== G3BP1 – G3BP stress granule assembly factor 1 in Felis catus ==

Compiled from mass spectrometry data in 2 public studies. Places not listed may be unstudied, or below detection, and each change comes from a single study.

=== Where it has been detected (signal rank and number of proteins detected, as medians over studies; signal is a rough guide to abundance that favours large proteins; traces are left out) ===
* connective tissue	no. 820 of 1800 (1 study)
* skeletal muscle	no. 1200 of 2100 (1 study)
* oocytes	no. 1700 of 3200 (1 study)